== E3 ubiquitin-protein ligase rfwd3.S (rfwd3.S) in Xenopus laevis ==

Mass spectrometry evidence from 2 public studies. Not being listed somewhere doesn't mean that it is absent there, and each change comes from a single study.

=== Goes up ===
sperm chromatin re-isolated from Xenopus laevis egg extract | UV-C irradiated DNA vs untreated DNA | 5.6-fold (n=4)
chromatin-bound proteins from sperm chromatin incubated in Xenopus laevis egg extract | UV-C (2000 J/m2) treated vs untreated sperm chromatin, both in mock-depleted extract | quantified only in UV mock (n=4)
chromatin-bound proteins from sperm chromatin incubated in Xenopus laevis egg extract | Polk depletion vs mock depletion, on UV-C treated sperm chromatin | 1.5-fold (n=4)

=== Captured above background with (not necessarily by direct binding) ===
antibody pull-downs from Xenopus laevis egg extract | SCAI-N antibody pull-down vs control IgG | 32-fold (n=4)